**sh3pxd2b SH3 and PX domains 2B, Danio rerio [A0A0R4IMX7]**

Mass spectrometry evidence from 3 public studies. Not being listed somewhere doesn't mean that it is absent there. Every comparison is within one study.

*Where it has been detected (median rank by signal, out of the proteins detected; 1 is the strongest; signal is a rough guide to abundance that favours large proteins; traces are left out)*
* PAC2 cells [#2000 of 6400 (1 study)]
* larval trunk [#3000 of 5700 (1 study)]
* embryo [#4600 of 7700 (1 study)]